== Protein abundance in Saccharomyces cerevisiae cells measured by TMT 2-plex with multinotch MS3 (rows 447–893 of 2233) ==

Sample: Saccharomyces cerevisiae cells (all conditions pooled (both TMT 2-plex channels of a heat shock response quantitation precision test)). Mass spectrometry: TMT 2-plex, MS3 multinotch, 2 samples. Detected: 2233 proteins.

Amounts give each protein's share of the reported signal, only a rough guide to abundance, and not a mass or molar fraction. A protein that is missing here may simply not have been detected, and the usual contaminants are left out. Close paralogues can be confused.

447. RPA190, DNA-directed RNA polymerase I subunit RPA190 — 600 ppm
448. HOM3, Aspartokinase — 590 ppm
449. NOP7, Pescadillo homolog — 590 ppm
450. RPS0A/RPS0B, Small ribosomal subunit protein uS2A — 590 ppm
451. MDN1, Midasin — 590 ppm
452. PRE5, Proteasome subunit alpha type-6 — 590 ppm
453. GSF2, Glucose-signaling factor 2 — 590 ppm
454. RPL8A, Large ribosomal subunit protein eL8A — 590 ppm
455. TUB2, Tubulin beta chain — 590 ppm
456. RBG1, Ribosome-interacting GTPase 1 — 590 ppm
457. ERG9, Squalene synthase ERG9 — 590 ppm
458. GPD2, Glycerol-3-phosphate dehydrogenase [NAD(+)] 2, mitochondrial — 590 ppm
459. PRD1, Saccharolysin — 580 ppm
460. LHS1, Heat shock protein 70 homolog LHS1 — 580 ppm
461. QRI1, UDP-N-acetylglucosamine pyrophosphorylase — 580 ppm
462. RKI1, Ribose-5-phosphate isomerase — 580 ppm
463. PEP1, Vacuolar protein sorting/targeting protein VPS10 — 580 ppm
464. PET9, ADP,ATP carrier protein 2 — 580 ppm
465. ARA1, D-arabinose dehydrogenase [NAD(P)+] heavy chain — 580 ppm
466. SPT16, FACT complex subunit SPT16 — 580 ppm
467. NSP1, Nucleoporin NSP1 — 580 ppm
468. ADE4, Amidophosphoribosyltransferase — 580 ppm
469. MAP1, Methionine aminopeptidase 1 — 570 ppm
470. ALD5, Aldehyde dehydrogenase 5, mitochondrial — 570 ppm
471. RPN8, 26S proteasome regulatory subunit RPN8 — 570 ppm
472. YOL098C, Uncharacterized protein YOL098C — 570 ppm
473. CPR3, Peptidyl-prolyl cis-trans isomerase C, mitochondrial — 570 ppm
474. FAA4, Long-chain-fatty-acid--CoA ligase 4 — 570 ppm
475. CRM1, Exportin-1 — 560 ppm
476. GUK1, Guanylate kinase — 560 ppm
477. PRO2, Gamma-glutamyl phosphate reductase — 560 ppm
478. KRE2, Glycolipid 2-alpha-mannosyltransferase — 560 ppm
479. APE1, Vacuolar aminopeptidase 1 — 560 ppm
480. YMR027W, Damage-control phosphatase YMR027W — 560 ppm
481. CLC1, Clathrin light chain — 550 ppm
482. FPR3, Peptidyl-prolyl cis-trans isomerase — 550 ppm
483. PRE9, Proteasome subunit alpha type-3 — 550 ppm
484. GSH2, Glutathione synthetase GSH2 — 550 ppm
485. PHO84, Inorganic phosphate transporter PHO84 — 550 ppm
486. YBT1, ATP-dependent bile acid permease — 550 ppm
487. VTC2, Vacuolar transporter chaperone complex subunit 2 — 550 ppm
488. SRP1, Importin subunit alpha — 540 ppm
489. APT1, Adenine phosphoribosyltransferase 1 — 540 ppm
490. YGR054W, Eukaryotic translation initiation factor 2A — 540 ppm
491. CUE5, Ubiquitin-binding protein CUE5 — 540 ppm
492. RPL36B, Large ribosomal subunit protein eL36B — 540 ppm
493. RPB2, DNA-directed RNA polymerase II subunit RPB2 — 540 ppm
494. TMA20, Translation machinery-associated protein 20 — 540 ppm
495. MET22, 3'(2'),5'-bisphosphate nucleotidase — 540 ppm
496. YPT7, Ypt/Rab-type GTPase YPT7 — 540 ppm
497. SRP54, Signal recognition particle subunit SRP54 — 540 ppm
498. GPP2, Glycerol-1-phosphate phosphohydrolase 2 — 540 ppm
499. DST1, Transcription elongation factor S-II — 530 ppm
500. SPT5, Transcription elongation factor SPT5 — 530 ppm
501. CRN1, Coronin-like protein — 530 ppm
502. URA5, Orotate phosphoribosyltransferase 1 — 530 ppm
503. RPS12, Small ribosomal subunit protein eS12 — 530 ppm
504. CBR1, NADH-cytochrome b5 reductase 1 — 530 ppm
505. PAA1, Polyamine N-acetyltransferase 1 — 530 ppm
506. GLO3, ADP-ribosylation factor GTPase-activating protein GLO3 — 520 ppm
507. TCB3, Tricalbin-3 — 520 ppm
508. RPN5, 26S proteasome regulatory subunit RPN5 — 520 ppm
509. SVF1, Ceramide-binding protein SVF1 — 520 ppm
510. ARC15, Actin-related protein 2/3 complex subunit 5 — 520 ppm
511. ALO1, D-arabinono-1,4-lactone oxidase — 520 ppm
512. RPS26A, Small ribosomal subunit protein eS26A — 520 ppm
513. YPL225W, Protein PBDC1 homolog — 520 ppm
514. SRP68, Signal recognition particle subunit SRP68 — 520 ppm
515. PGM1, Phosphoglucomutase 1 — 510 ppm
516. DCS1, m7GpppX diphosphatase — 510 ppm
517. YKT6, Synaptobrevin homolog YKT6 — 510 ppm
518. GDI1, Rab GDP-dissociation inhibitor — 510 ppm
519. MYO2, Myosin-2 — 510 ppm
520. IMD3, Inosine-5'-monophosphate dehydrogenase 3 — 510 ppm
521. SRO9, RNA-binding protein SRO9 — 510 ppm
522. ARO3, Phospho-2-dehydro-3-deoxyheptonate aldolase, phenylalanine-inhibited — 510 ppm
523. CDC12, Cell division control protein 12 — 500 ppm
524. CUB1, Cu(2+) suppressing and bleomycin sensitive protein 1 — 500 ppm
525. YBL036C, Pyridoxal phosphate homeostasis protein — 500 ppm
526. RPN6, 26S proteasome regulatory subunit RPN6 — 500 ppm
527. PNC1, Nicotinamidase — 500 ppm
528. TUB1, Tubulin alpha-1 chain — 500 ppm
529. AIP1, Actin-interacting protein 1 — 500 ppm
530. IDI1, Isopentenyl-diphosphate delta-isomerase — 490 ppm
531. SLA2, Protein SLA2 — 490 ppm
532. LAP3, Cysteine proteinase 1, mitochondrial — 490 ppm
533. TRX1, Thioredoxin-1 — 490 ppm
534. ERG27, 3-keto-steroid reductase ERG27 — 490 ppm
535. PDB1, Pyruvate dehydrogenase E1 component subunit beta, mitochondrial — 490 ppm
536. MYO5, Myosin-5 — 490 ppm
537. SPB1, 27S pre-rRNA (guanosine(2922)-2'-O)-methyltransferase — 480 ppm
538. SHB17, Sedoheptulose 1,7-bisphosphatase — 480 ppm
539. HPT1, Hypoxanthine-guanine phosphoribosyltransferase — 480 ppm
540. YGR130C, Uncharacterized protein YGR130C — 480 ppm
541. MAE1, NAD-dependent malic enzyme, mitochondrial — 480 ppm
542. YCP4, Flavoprotein-like protein YCP4 — 480 ppm
543. EMC1, ER membrane protein complex subunit 1 — 480 ppm
544. GLO2, Hydroxyacylglutathione hydrolase, cytoplasmic isozyme — 480 ppm
545. RET2, Coatomer subunit delta — 480 ppm
546. WBP1, Dolichyl-diphosphooligosaccharide--protein glycosyltransferase subunit WBP1 — 480 ppm
547. PWP1, Periodic tryptophan protein 1 — 480 ppm
548. TPS3, Trehalose synthase complex regulatory subunit TPS3 — 480 ppm
549. PRE3, Proteasome subunit beta type-1 — 470 ppm
550. GCN20, Protein GCN20 — 470 ppm
551. PST2, Protoplast secreted protein 2 — 470 ppm
552. PTC2, Protein phosphatase 2C homolog 2 — 470 ppm
553. ARI1, NADPH-dependent aldehyde reductase ARI1 — 470 ppm
554. VPS21, Vacuolar protein sorting-associated protein 21 — 470 ppm
555. RPS23B/RPS23A, Small ribosomal subunit protein uS12B — 470 ppm
556. THR1, Homoserine kinase — 460 ppm
557. SEC63, Protein translocation protein SEC63 — 460 ppm
558. YAR1, Ankyrin repeat-containing protein YAR1 — 460 ppm
559. SEC17, Alpha-soluble NSF attachment protein — 460 ppm
560. RVS167, Reduced viability upon starvation protein 167 — 460 ppm
561. VIP1, Inositol hexakisphosphate and diphosphoinositol-pentakisphosphate kinase — 460 ppm
562. DBP3, ATP-dependent RNA helicase DBP3 — 460 ppm
563. CCS1, Superoxide dismutase 1 copper chaperone — 460 ppm
564. NUG1, Nuclear GTP-binding protein NUG1 — 460 ppm
565. ETR1, Enoyl-[acyl-carrier-protein] reductase, mitochondrial — 460 ppm
566. BDF1, Bromodomain-containing factor 1 — 460 ppm
567. TPD3, Protein phosphatase PP2A regulatory subunit A — 450 ppm
568. HMT1, Protein arginine N-methyltransferase 1 — 450 ppm
569. CCT4, T-complex protein 1 subunit delta — 450 ppm
570. SLA1, Actin cytoskeleton-regulatory complex protein SLA1 — 450 ppm
571. GRX3, Monothiol glutaredoxin-3 — 450 ppm
572. DCP2, m7GpppN-mRNA hydrolase — 450 ppm
573. DIS3, Exosome complex exonuclease DIS3 — 450 ppm
574. URA1, Dihydroorotate dehydrogenase (fumarate) — 450 ppm
575. DEF1, RNA polymerase II degradation factor 1 — 450 ppm
576. KRE33, RNA cytidine acetyltransferase — 450 ppm
577. CAJ1, Protein CAJ1 — 450 ppm
578. SMT3, Ubiquitin-like protein SMT3 — 450 ppm
579. SHP1, UBX domain-containing protein 1 — 440 ppm
580. GRE2, NADPH-dependent methylglyoxal reductase GRE2 — 440 ppm
581. TIF35, Eukaryotic translation initiation factor 3 subunit G — 440 ppm
582. SNF1, Carbon catabolite-derepressing protein kinase — 440 ppm
583. RIB3, 3,4-dihydroxy-2-butanone 4-phosphate synthase — 440 ppm
584. STO1, Nuclear cap-binding protein complex subunit 1 — 440 ppm
585. ASP1, L-asparaginase 1 — 440 ppm
586. RRB1, Ribosome assembly protein RRB1 — 440 ppm
587. SFM1, Protein arginine N-methyltransferase SFM1 — 440 ppm
588. GPX2, Glutathione peroxidase-like peroxiredoxin 2 — 440 ppm
589. MDH3, Malate dehydrogenase, peroxisomal — 440 ppm
590. MCK1, Protein kinase MCK1 — 440 ppm
591. NOG1, Nucleolar GTP-binding protein 1 — 430 ppm
592. RSP5, E3 ubiquitin-protein ligase RSP5 — 430 ppm
593. POB3, FACT complex subunit POB3 — 430 ppm
594. YGP1, Protein YGP1 — 430 ppm
595. PHO8, Repressible alkaline phosphatase — 430 ppm
596. IST2, Increased sodium tolerance protein 2 — 430 ppm
597. LHP1, La protein homolog — 430 ppm
598. SCL1, Proteasome subunit alpha type-1 — 430 ppm
599. RPA135, DNA-directed RNA polymerase I subunit RPA135 — 430 ppm
600. ERB1, Ribosome biogenesis protein ERB1 — 420 ppm
601. SAR1, Small COPII coat GTPase SAR1 — 420 ppm
602. PRP43, Pre-mRNA-splicing factor ATP-dependent RNA helicase PRP43 — 420 ppm
603. SFB3, SED5-binding protein 3 — 420 ppm
604. RPC40, DNA-directed RNA polymerases I and III subunit RPAC1 — 420 ppm
605. GIS2, Zinc finger protein GIS2 — 420 ppm
606. RSC8, Chromatin structure-remodeling complex protein RSC8 — 420 ppm
607. CRP1, Cruciform DNA-recognizing protein 1 — 420 ppm
608. PRE1, Proteasome subunit beta type-4 — 420 ppm
609. EMI2, Putative glucokinase-2 — 420 ppm
610. CIT1, Citrate synthase, mitochondrial — 420 ppm
611. VMA10, V-type proton ATPase subunit G — 420 ppm
612. ILV6, Acetolactate synthase small subunit, mitochondrial — 420 ppm
613. MRI1, Methylthioribose-1-phosphate isomerase — 420 ppm
614. PUS7, Multisubstrate pseudouridine synthase 7 — 420 ppm
615. ARP2, Actin-related protein 2 — 420 ppm
616. QNS1, Glutamine-dependent NAD(+) synthetase — 410 ppm
617. LYS4, Homoaconitase, mitochondrial — 410 ppm
618. NTH1, Cytosolic neutral trehalase — 410 ppm
619. GIM4, Prefoldin subunit 2 — 410 ppm
620. FES1, Hsp70 nucleotide exchange factor FES1 — 410 ppm
621. ECM33, Cell wall protein ECM33 — 410 ppm
622. YNR021W, UPF0674 endoplasmic reticulum membrane protein YNR021W — 410 ppm
623. CDC39, General negative regulator of transcription subunit 1 — 410 ppm
624. PHO5, Repressible acid phosphatase — 410 ppm
625. PUB1, Nuclear and cytoplasmic polyadenylated RNA-binding protein PUB1 — 400 ppm
626. VMA8, V-type proton ATPase subunit D — 400 ppm
627. ERG26, Sterol-4-alpha-carboxylate 3-dehydrogenase ERG26, decarboxylating — 400 ppm
628. CNS1, Hsp70/Hsp90 co-chaperone CNS1 — 400 ppm
629. RRP12, Ribosomal RNA-processing protein 12 — 400 ppm
630. SEC65, Signal recognition particle subunit SEC65 — 400 ppm
631. HIS7, Imidazole glycerol phosphate synthase hisHF — 400 ppm
632. ILV1, Threonine dehydratase, mitochondrial — 400 ppm
633. ATP5, ATP synthase subunit 5, mitochondrial — 400 ppm
634. GRX1, Glutaredoxin-1 — 400 ppm
635. CBF5, H/ACA ribonucleoprotein complex subunit CBF5 — 400 ppm
636. SHE10, Outer spore wall assembly protein SHE10 — 400 ppm
637. CPS1, Carboxypeptidase S — 400 ppm
638. RPN11, Ubiquitin carboxyl-terminal hydrolase RPN11 — 400 ppm
639. MSC7, Putative aldehyde dehydrogenase-like protein YHR039C — 390 ppm
640. TRP3, Multifunctional tryptophan biosynthesis protein — 390 ppm
641. PCS60, Oxalate--CoA ligase — 390 ppm
642. YER156C, MYG1 protein YER156C — 390 ppm
643. GPH1, Glycogen phosphorylase — 390 ppm
644. SEY1, Protein SEY1 — 390 ppm
645. TOM40, Mitochondrial import receptor subunit TOM40 — 390 ppm
646. ENT3, Epsin-3 — 390 ppm
647. TSR4, 20S rRNA accumulation protein 4 — 390 ppm
648. TOM20, Mitochondrial import receptor subunit TOM20 — 390 ppm
649. YCK2, Casein kinase I homolog 2 — 390 ppm
650. RPS1A, Small ribosomal subunit protein eS1A — 390 ppm
651. GRX2, Glutaredoxin-2 — 390 ppm
652. KAP95, Importin subunit beta-1 — 390 ppm
653. RPP2A, Large ribosomal subunit protein P2A — 380 ppm
654. CAR1, Arginase — 380 ppm
655. PGA3, Plasma membrane-associated coenzyme Q6 reductase PGA3 — 380 ppm
656. HEM2, Delta-aminolevulinic acid dehydratase — 380 ppm
657. ERG1, Squalene epoxidase ERG1 — 380 ppm
658. HRP1, Nuclear polyadenylated RNA-binding protein 4 — 380 ppm
659. HCH1, Hsp90 co-chaperone HCH1 — 380 ppm
660. CIC1, Proteasome-interacting protein CIC1 — 380 ppm
661. HNT1, Adenosine 5'-monophosphoramidase HNT1 — 380 ppm
662. GCY1, Glycerol 2-dehydrogenase (NADP(+)) — 380 ppm
663. HHF1, Histone H4 — 380 ppm
664. GTT1, Glutathione S-transferase 1 — 370 ppm
665. RFA1, Replication factor A protein 1 — 370 ppm
666. AAH1, Adenine deaminase — 370 ppm
667. ECM29, Proteasome component ECM29 — 370 ppm
668. ARC35, Actin-related protein 2/3 complex subunit 2 — 370 ppm
669. UBC1, Ubiquitin-conjugating enzyme E2 1 — 370 ppm
670. RTC3, Restriction of telomere capping protein 3 — 370 ppm
671. MRT4, Ribosome assembly factor MRT4 — 370 ppm
672. HEM13, Oxygen-dependent coproporphyrinogen-III oxidase — 370 ppm
673. RPT3, 26S proteasome regulatory subunit 6B homolog — 370 ppm
674. ARG7, Arginine biosynthesis bifunctional protein ArgJ, mitochondrial — 370 ppm
675. NOP4, Nucleolar protein 4 — 370 ppm
676. ERG3, Delta(7)-sterol 5(6)-desaturase ERG3 — 370 ppm
677. RPS29A, Small ribosomal subunit protein uS14A — 370 ppm
678. SBA1, Co-chaperone protein SBA1 — 370 ppm
679. USO1, Intracellular protein transport protein USO1 — 370 ppm
680. RPN3, 26S proteasome regulatory subunit RPN3 — 360 ppm
681. KRI1, Protein KRI1 — 360 ppm
682. SSP120, Protein SSP120 — 360 ppm
683. LSG1, Large subunit GTPase 1 — 360 ppm
684. URA6, Uridylate kinase — 360 ppm
685. RDL1, Thiosulfate:glutathione sulfurtransferase — 360 ppm
686. RPN13, 26S proteasome regulatory subunit RPN13 — 360 ppm
687. MNP1, Large ribosomal subunit protein bL12m — 360 ppm
688. IKI3, Elongator complex protein 1 — 360 ppm
689. CBF1, Centromere-binding protein 1 — 360 ppm
690. LAP2, Leucine aminopeptidase 2 — 360 ppm
691. UGA1, 4-aminobutyrate aminotransferase — 360 ppm
692. DBP10, ATP-dependent RNA helicase DBP10 — 360 ppm
693. SXM1, Importin beta SMX1 — 360 ppm
694. LSC1, Succinate--CoA ligase [ADP-forming] subunit alpha, mitochondrial — 350 ppm
695. NAF1, H/ACA ribonucleoprotein complex non-core subunit NAF1 — 350 ppm
696. GAR1, H/ACA ribonucleoprotein complex subunit GAR1 — 350 ppm
697. LYS1, Saccharopine dehydrogenase [NAD(+), L-lysine-forming] — 350 ppm
698. PAT1, Deadenylation-dependent mRNA-decapping factor PAT1 — 350 ppm
699. MNN5, Alpha-1,2-mannosyltransferase MNN5 — 350 ppm
700. CDC3, Cell division control protein 3 — 350 ppm
701. NIF3, NGG1-interacting factor 3 — 350 ppm
702. PRB1, Cerevisin — 350 ppm
703. MDY2, Ubiquitin-like protein MDY2 — 350 ppm
704. NOC2, Nucleolar complex protein 2 — 350 ppm
705. NCE102, Non-classical export protein 2 — 350 ppm
706. SOL3, 6-phosphogluconolactonase 3 — 350 ppm
707. PMT2, Dolichyl-phosphate-mannose--protein mannosyltransferase 2 — 340 ppm
708. PRE6, Proteasome subunit alpha type-4 — 340 ppm
709. PAN5, 2-dehydropantoate 2-reductase — 340 ppm
710. GLN1, Glutamine synthetase — 340 ppm
711. NTF2, Nuclear transport factor 2 — 340 ppm
712. PMR1, Calcium-transporting ATPase 1 — 340 ppm
713. YKR018C, IML2-like protein YKR018C — 340 ppm
714. PRE10, Probable proteasome subunit alpha type-7 — 340 ppm
715. VAC8, Vacuolar protein 8 — 340 ppm
716. PDX3, Pyridoxamine 5'-phosphate oxidase — 340 ppm
717. RPS27B/RPS27A, Small ribosomal subunit protein eS27B — 330 ppm
718. NAP1, Nucleosome assembly protein — 330 ppm
719. TIM50, Mitochondrial import inner membrane translocase subunit TIM50 — 330 ppm
720. TUF1, Elongation factor Tu, mitochondrial — 330 ppm
721. MCR1, NADH-cytochrome b5 reductase 2 — 330 ppm
722. TMA46, Translation machinery-associated protein 46 — 330 ppm
723. AMD1, AMP deaminase — 330 ppm
724. TIM44, Mitochondrial import inner membrane translocase subunit TIM44 — 330 ppm
725. HYR1, Glutathione peroxidase-like peroxiredoxin HYR1 — 330 ppm
726. DUR1,2, Urea amidolyase — 330 ppm
727. RPS29B, Small ribosomal subunit protein uS14B — 330 ppm
728. INP53, Polyphosphatidylinositol phosphatase INP53 — 330 ppm
729. DDR48, Stress protein DDR48 — 330 ppm
730. NMD3, 60S ribosomal export protein NMD3 — 330 ppm
731. ARG4, Argininosuccinate lyase — 330 ppm
732. CAP2, F-actin-capping protein subunit beta — 330 ppm
733. HMF1, Protein HMF1 — 330 ppm
734. REG1, Resistance to glucose repression protein 1 — 320 ppm
735. ARC40, Actin-related protein 2/3 complex subunit 1 — 320 ppm
736. TOM1, E3 ubiquitin-protein ligase TOM1 — 320 ppm
737. PRE2, Proteasome subunit beta type-5 — 320 ppm
738. SAM4, Homocysteine S-methyltransferase 2 — 320 ppm
739. RPB3, DNA-directed RNA polymerase II subunit RPB3 — 320 ppm
740. HEM12, Uroporphyrinogen decarboxylase — 320 ppm
741. HAM1, Inosine triphosphate pyrophosphatase — 320 ppm
742. NSA2, Ribosome biogenesis protein NSA2 — 320 ppm
743. RPL42B/RPL42A, Large ribosomal subunit protein eL42B — 320 ppm
744. NBR9, Endonuclease NBR9 — 320 ppm
745. RRP3, ATP-dependent rRNA helicase RRP3 — 320 ppm
746. EFM5, Protein-lysine N-methyltransferase EFM5 — 320 ppm
747. RPN10, 26S proteasome regulatory subunit RPN10 — 320 ppm
748. PRE7, Proteasome subunit beta type-6 — 320 ppm
749. PSE1, Importin subunit beta-3 — 320 ppm
750. ENP1, Essential nuclear protein 1 — 320 ppm
751. PRS1, Ribose-phosphate pyrophosphokinase 1 — 310 ppm
752. UBP6, Ubiquitin carboxyl-terminal hydrolase 6 — 310 ppm
753. STE24, CAAX prenyl protease 1 — 310 ppm
754. EHT1, Medium-chain fatty acid ethyl ester synthase/esterase 2 — 310 ppm
755. RAD23, UV excision repair protein RAD23 — 310 ppm
756. TRM1, tRNA (guanine(26)-N(2))-dimethyltransferase, mitochondrial — 310 ppm
757. CDC53, Cell division control protein 53 — 310 ppm
758. PRO1, Glutamate 5-kinase — 310 ppm
759. TAF14, Transcription initiation factor TFIID subunit 14 — 310 ppm
760. ARP3, Actin-related protein 3 — 310 ppm
761. ABF2, ARS-binding factor 2, mitochondrial — 310 ppm
762. RPS25A/RPS25B, Small ribosomal subunit protein eS25A — 310 ppm
763. FPR4, FK506-binding protein 4 — 310 ppm
764. RPL24A, Large ribosomal subunit protein eL24A — 310 ppm
765. YSA1, ADP-ribose pyrophosphatase — 300 ppm
766. SNQ2, Protein SNQ2 — 300 ppm
767. YPK1, Serine/threonine-protein kinase YPK1 — 300 ppm
768. RCK2, Serine/threonine-protein kinase RCK2 — 300 ppm
769. RRP14, Ribosomal RNA-processing protein 14 — 300 ppm
770. MAP2, Methionine aminopeptidase 2 — 300 ppm
771. ABP140, tRNA(Thr) (cytosine(32)-N(3))-methyltransferase — 300 ppm
772. MNN2, Alpha-1,2-mannosyltransferase MNN2 — 300 ppm
773. NMT1, Glycylpeptide N-tetradecanoyltransferase — 300 ppm
774. RDI1, Rho GDP-dissociation inhibitor — 300 ppm
775. SKP1, Suppressor of kinetochore protein 1 — 300 ppm
776. YLR179C, Uncharacterized protein YLR179C — 300 ppm
777. RBG2, Ribosome-interacting GTPase 2 — 300 ppm
778. YPR148C, Uncharacterized protein YPR148C — 300 ppm
779. CWP1, Cell wall protein CWP1 — 300 ppm
780. NAB3, Nuclear polyadenylated RNA-binding protein 3 — 300 ppm
781. DUS3, tRNA-dihydrouridine(47) synthase [NAD(P)(+)] — 300 ppm
782. COR1, Cytochrome b-c1 complex subunit 1, mitochondrial — 300 ppm
783. OSH6, Oxysterol-binding protein homolog 6 — 300 ppm
784. PBI2, Protease B inhibitor 2 — 300 ppm
785. PET10, Protein PET10 — 300 ppm
786. HOG1, Mitogen-activated protein kinase HOG1 — 300 ppm
787. NIT3, Omega-amidase NIT3 — 300 ppm
788. GCD6, Translation initiation factor eIF2B subunit epsilon — 300 ppm
789. ARD1, N-terminal acetyltransferase A complex catalytic subunit ARD1 — 300 ppm
790. GIM5, Prefoldin subunit 5 — 290 ppm
791. ALD2, Aldehyde dehydrogenase [NAD(P)+] 1 — 290 ppm
792. GDA1, Guanosine-diphosphatase — 290 ppm
793. RBL2, Tubulin-specific chaperone A — 290 ppm
794. CSR1, Phosphatidylinositol transfer protein CSR1 — 290 ppm
795. ERV46, ER-derived vesicles protein ERV46 — 290 ppm
796. YOP1, Protein YOP1 — 290 ppm
797. ECM1, Shuttling pre-60S factor ECM1 — 290 ppm
798. NPL6, Chromatin structure-remodeling complex subunit RSC7 — 290 ppm
799. NDE1, External NADH-ubiquinone oxidoreductase 1, mitochondrial — 290 ppm
800. YNL134C, Uncharacterized protein YNL134C — 290 ppm
801. MLP2, Protein MLP2 — 290 ppm
802. ATP3, ATP synthase subunit gamma, mitochondrial — 290 ppm
803. SKI2, Antiviral helicase SKI2 — 280 ppm
804. ERG4, Delta(24(24(1)))-sterol reductase ERG4 — 280 ppm
805. YLR257W, Uncharacterized protein YLR257W — 280 ppm
806. GCV1, Aminomethyltransferase, mitochondrial — 280 ppm
807. AIM9, Altered inheritance of mitochondria protein 9, mitochondrial — 280 ppm
808. CKA2, Casein kinase II subunit alpha' — 280 ppm
809. MGE1, GrpE protein homolog, mitochondrial — 280 ppm
810. PAC10, Prefoldin subunit 3 — 280 ppm
811. SFH5, Phosphatidylinositol transfer protein SFH5 — 280 ppm
812. ESF1, Pre-rRNA-processing protein ESF1 — 280 ppm
813. EMP70, Transmembrane 9 superfamily member 1 — 280 ppm
814. NUM1, Nuclear migration protein NUM1 — 280 ppm
815. YOR283W, Broad-specificity phosphatase YOR283W — 280 ppm
816. PSP2, Protein PSP2 — 280 ppm
817. CPR5, Peptidyl-prolyl cis-trans isomerase D — 280 ppm
818. DBP9, ATP-dependent RNA helicase DBP9 — 280 ppm
819. TSR1, Ribosome biogenesis protein TSR1 — 280 ppm
820. SRP14, Signal recognition particle subunit SRP14 — 280 ppm
821. FMP52, Protein FMP52, mitochondrial — 280 ppm
822. NHP6A, Non-histone chromosomal protein 6A — 280 ppm
823. SSF1, Ribosome biogenesis protein SSF1 — 280 ppm
824. YTM1, Ribosome biogenesis protein YTM1 — 280 ppm
825. PHO13, 4-nitrophenylphosphatase — 280 ppm
826. NOP14, Nucleolar complex protein 14 — 280 ppm
827. MIR1, Mitochondrial phosphate carrier protein — 280 ppm
828. TY2B-GR1/TY2B-LR1/TY2B-OR2/…, Transposon Ty2-GR1 Gag-Pol polyprotein — 280 ppm
829. TRP4, Anthranilate phosphoribosyltransferase — 280 ppm
830. GLO1, Glyoxalase I — 270 ppm
831. SEC28, Coatomer subunit epsilon — 270 ppm
832. KRR1, KRR1 small subunit processome component — 270 ppm
833. CDC73, Cell division control protein 73 — 270 ppm
834. PRS3, Ribose-phosphate pyrophosphokinase 3 — 270 ppm
835. UBP3, Ubiquitin carboxyl-terminal hydrolase 3 — 270 ppm
836. MNN9, Mannan polymerase complexes subunit MNN9 — 270 ppm
837. EUG1, Protein disulfide-isomerase EUG1 — 270 ppm
838. CTR9, RNA polymerase-associated protein CTR9 — 270 ppm
839. ERV29, ER-derived vesicles protein ERV29 — 270 ppm
840. RHO3, GTP-binding protein RHO3 — 270 ppm
841. RPC19, DNA-directed RNA polymerases I and III subunit RPAC2 — 270 ppm
842. NOP16, Nucleolar protein 16 — 270 ppm
843. VPS4, Vacuolar protein sorting-associated protein 4 — 270 ppm
844. SYP1, Suppressor of yeast profilin deletion — 270 ppm
845. PHO81, Phosphate system positive regulatory protein PHO81 — 270 ppm
846. IPI3, Pre-rRNA-processing protein IPI3 — 270 ppm
847. RPS30B/RPS30A, Small ribosomal subunit protein eS30B — 270 ppm
848. POL5, rDNA transcriptional regulator POL5 — 260 ppm
849. TRM82, tRNA (guanine-N(7)-)-methyltransferase non-catalytic subunit TRM82 — 260 ppm
850. MCA1, Metacaspase-1 — 260 ppm
851. ACP1, Acyl carrier protein, mitochondrial — 260 ppm
852. TRM112, Multifunctional methyltransferase subunit TRM112 — 260 ppm
853. YMR178W, Uncharacterized protein YMR178W — 260 ppm
854. MSS116, ATP-dependent RNA helicase MSS116, mitochondrial — 260 ppm
855. RIO2, Serine/threonine-protein kinase RIO2 — 260 ppm
856. YJL068C, S-formylglutathione hydrolase — 260 ppm
857. HXT3, Low-affinity glucose transporter HXT3 — 260 ppm
858. SRP72, Signal recognition particle subunit SRP72 — 260 ppm
859. ERG5, C-22 sterol desaturase ERG5 — 260 ppm
860. GSH1, Glutamate--cysteine ligase — 260 ppm
861. YFR006W, Uncharacterized peptidase YFR006W — 260 ppm
862. NPA3, GPN-loop GTPase 1 — 260 ppm
863. ERP1, Protein ERP1 — 260 ppm
864. UFD1, Ubiquitin fusion degradation protein 1 — 260 ppm
865. PUP1, Proteasome subunit beta type-2 — 260 ppm
866. RAD27, Flap endonuclease 1 — 260 ppm
867. TMA22, Translation machinery-associated protein 22 — 260 ppm
868. HSP150, Cell wall mannoprotein HSP150 — 260 ppm
869. PMT1, Dolichyl-phosphate-mannose--protein mannosyltransferase 1 — 250 ppm
870. RPE1, Ribulose-phosphate 3-epimerase — 250 ppm
871. RRP15, Ribosomal RNA-processing protein 15 — 250 ppm
872. RPL14B, Large ribosomal subunit protein eL14B — 250 ppm
873. SLY1, Protein SLY1 — 250 ppm
874. RHO1, GTP-binding protein RHO1 — 250 ppm
875. YMR315W, Uncharacterized protein YMR315W — 250 ppm
876. SOL2, 6-phosphogluconolactonase-like protein 2 — 250 ppm
877. NOP12, Nucleolar protein 12 — 250 ppm
878. NUP57, Nucleoporin NUP57 — 250 ppm
879. OXP1, 5-oxoprolinase — 250 ppm
880. TOM71, Protein TOM71 — 250 ppm
881. URA4, Dihydroorotase — 250 ppm
882. RAS2, Ras-like protein 2 — 250 ppm
883. NOG2, Nucleolar GTP-binding protein 2 — 250 ppm
884. SUI1, Eukaryotic translation initiation factor eIF-1 — 250 ppm
885. OSH2, Oxysterol-binding protein homolog 2 — 250 ppm
886. FCY1, Cytosine deaminase — 250 ppm
887. UTP7, U3 small nucleolar RNA-associated protein 7 — 250 ppm
888. BRX1, Ribosome biogenesis protein BRX1 — 250 ppm
889. GBP2, Serine/arginine (SR)-type shuttling mRNA binding protein GBP2 — 250 ppm
890. HRK1, Serine/threonine-protein kinase HRK1 — 250 ppm
891. EAP1, Protein EAP1 — 250 ppm
892. THO1, Protein THO1 — 250 ppm
893. DJP1, DnaJ-like protein 1 — 240 ppm